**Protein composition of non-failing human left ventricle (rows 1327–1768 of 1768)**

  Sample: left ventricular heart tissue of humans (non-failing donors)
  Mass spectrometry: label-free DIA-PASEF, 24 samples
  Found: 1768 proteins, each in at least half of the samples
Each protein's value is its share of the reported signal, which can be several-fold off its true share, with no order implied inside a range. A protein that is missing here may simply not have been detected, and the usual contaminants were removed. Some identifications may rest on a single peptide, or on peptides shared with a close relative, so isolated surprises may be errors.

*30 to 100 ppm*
  ADD3
  AGO3/AGO4/AGO2/…
  ALDH3A2
  APEH
  APOD
  ARF6
  ARFIP1
  ATP6V1A
  ATP6V1G1
  ATPAF1
  BABAM1
  BTF3
  C11orf54
  C12orf57
  C8orf82
  CAB39L
  CAND1
  CAPN1
  CAPN2
  CAPRIN1
  CARHSP1
  CARMIL1
  CCDC90B
  CCHCR1
  CD2AP
  CES1
  CGN
  CHD7
  CHMP2A
  CMPK1
  COL4A2
  COMMD6
  COPB1
  COPS2
  COPS3
  CP
  CPPED1
  CPT2
  CSE1L
  CSNK1A1/CSNK1A1L
  CSNK2B
  CSTF2/CSTF2T
  DBNL
  DMAC1
  DMTN
  DNAJA4
  DNAJC11
  DNAJC19
  DNM1L
  ECSIT
  EIF3A
  EIF3C/EIF3CL
  EIF3L
  EIF4A3
  EIF4G2
  EIF6
  EMC2
  EML2
  ENPP7/ENPP4
  EPHX2
  EPPK1
  ERLIN2
  ETF1
  FAM177A1
  FAM98A
  FARSA
  FDX2
  FITM2
  FLOT1
  FLOT2
  FNTA
  FSIP2
  GABARAPL2
  GALK1
  GATC
  GC
  GCHFR
  GJA1
  GNS
  GORASP2
  GSTT1
  HDDC2
  HDHD5
  HEBP1
  HLA-H/HLA-A
  HMGCL
  HNRNPUL2
  HYPK
  IARS1
  IBA57
  IFITM1/IFITM3/IFITM2
  IGFBP7
  IGHA1
  IGKV1-27/IGKV1-8/IGKV1-9
  IPO7
  IRGQ
  KANK2
  KLC1
  KPNA3/KPNA4
  KTN1
  LDAF1
  LMCD1
  LSM2
  LSM4
  LUC7L/LUC7L2
  MAP1B
  MAVS
  MGST1
  MLEC
  MPO
  MPST
  MRPL20
  MRPL38
  MRPL46
  MRPS11
  MRPS6
  MRPS9
  MTCH2
  MTFR1L
  MTIF2
  MTX1
  MXRA7
  MYH10
  NAPRT
  NARS1
  NAXD
  NCEH1
  NDRG1
  NDUFAF5
  NHERF1
  NIF3L1
  NME3
  NPM1
  NQO2
  NUDT9
  NUTF2
  OSTF1
  P4HA1
  PAICS
  PARP1
  PAXX
  PDK3
  PDP1
  PEF1
  PGRMC1
  PHPT1
  PICALM
  PIGBOS1
  PITPNB
  PMM2
  PMPCA
  PMVK
  POLR2M
  PON2
  PPM1A
  PPP5C
  PPTC7
  PRKACA
  PRKAG1
  PRKAR2B
  PRKCE
  PRMT1
  PSIP1
  PSMD2
  PTBP1
  PTER
  PTPN11
  PVR
  RAB10
  RAB5B
  RBM20
  RNASEH2C
  RO60
  RPA3
  RPL15
  RPS23
  RPS24
  RPS27/RPS27L
  RPS28
  RPS3A
  RRAS/RRAS2
  RRBP1
  RUVBL1
  S100A16
  SAMHD1
  SARS1
  SCCPDH
  SCRN2
  SDHAF4
  SEC61G
  SEPTIN6/SEPTIN11
  SFXN1
  SIAE
  SIRT5
  SLC25A6
  SLC30A9
  SNCA
  SNX9
  SORD
  SPTB
  SRSF10
  SSR4
  TARS1
  TIMM22
  TJP2
  TMED2
  TMEM126A
  TMEM205
  TMX1
  TOLLIP
  TOMM40
  TPP1
  TPPP
  TSC22D1
  TXNDC12
  TXNL1
  UBE2B
  UBE2H
  USP5
  VAMP2/VAMP3
  VAMP3
  VLDLR
  VPS29
  VTA1
  WIPI2
  XPNPEP1
  XPNPEP3
  XRCC5

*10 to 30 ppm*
  AASS
  ABHD11
  ABHD14B
  ADPRS
  ADRM1
  AIMP1
  AKR1C3
  ANKRD2
  AP2S1
  APOB
  ASPH
  ATG3
  ATP6V1B1/ATP6V1B2
  ATXN10
  B3GLCT
  BCKDK
  BDH2
  BPNT1
  BST1
  CALB1/CALB2
  CAND2
  CARS2
  CBX3
  CCDC50
  CCDC6
  CD44
  CD74
  CD81
  CDIPT
  CFI
  CHCHD6
  CHID1
  CHMP4A
  CLASP2
  CLGN
  CMBL
  CNPY2
  COMT
  COPS6
  CRADD
  CSK
  CTSH
  DDB1
  DDX19A/DDX19B
  DHRS4/DHRS4L1
  DHRS7
  DRAP1
  DSC2
  DYSF
  EIF2S3
  EIF3B
  ENDOG
  ENSA/ARPP19
  EPHX1
  EPS15L1
  EXOG
  FAM3C
  FECH
  FKBP8
  FSCN1
  G3BP2
  GADD45GIP1
  GARS1
  GCA
  GGCT
  GLIPR2
  GNA13
  GNAQ
  GSS
  HDGFL2/HDGFL3
  HIKESHI
  HMOX1
  HNRNPF
  HTRA2
  ICAM1
  IGBP1
  IPO5
  ISYNA1
  ITGA1
  JPT2
  KARS1
  KPNA6
  KRT8/VIM/KRT7/…
  L2HGDH
  LAMA5
  LCMT1
  LGMN
  LMNB1
  LRRC59
  MAPK3/MAPK1
  MBNL2/MBNL1
  MCTS1
  MECR
  MGLL
  MICOS13
  MOCS2
  MPP1
  MRPL1
  MRPL40
  MRPS10
  MRPS21
  MRPS22
  MRPS27
  MRPS31
  MT-ND4
  MTIF3
  MVP
  MYADM
  MYH11
  NACA2
  NADK2
  NASP
  NT5C
  NT5C3A
  NT5E
  NUBPL
  NUDT19
  NUDT3
  NUDT5
  OXSR1
  PALM
  PBDC1
  PCNP
  PDE1C
  PEX14
  PITRM1
  PMPCB
  POLDIP2
  PPP2R5D
  PPP3CB/PPP3CC/PPP3CA
  PPT1
  PRCP
  PREP
  PRKAA2
  PRKAB2/PRKAB1
  PRPS1
  PRUNE1
  PSMD1
  PSMD12
  PSME3
  PTGR1
  PYM1
  QARS1
  RAB1B/RAB1C
  RALA
  RALB
  RANBP3
  RANBP6
  RARS1
  RBM39
  RCN2
  RFTN1
  RNASET2
  RPIA
  RPL23
  RPL31
  RPL8
  SARS2
  SCFD1
  SEPTIN10
  SERPINE2
  SF3A1
  SHMT2
  SNX6/SNX32
  SQSTM1
  SRP19
  STAT1
  STAT3
  STIM1
  STK25/STK24
  STRN
  SVIP
  TARDBP
  TBCB
  TFRC
  TIA1/TIAL1
  TIMM10B
  TIMM23/TIMM23B
  TJP1
  TKFC
  TMED4/TMED9
  TMEM11
  TNPO1
  TRA2B
  TXN2
  UBAP2L
  UBQLN1
  UBQLN2
  UGGT1
  UROD
  VARS1
  VASP
  VPS28
  WASHC1/WASH3P/WASH2P/…
  WASHC2A/WASHC2C
  YARS1

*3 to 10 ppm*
  ADGRE5
  AFDN
  ANP32E
  ARL8A
  ARMC10
  CHTOP
  CLIP1/CLIP2
  COASY
  CPSF7
  DYNLT1
  EBNA1BP2
  ENG
  ITGAV
  JPT1
  LMAN1
  MTAP
  SYAP1
  VPS37A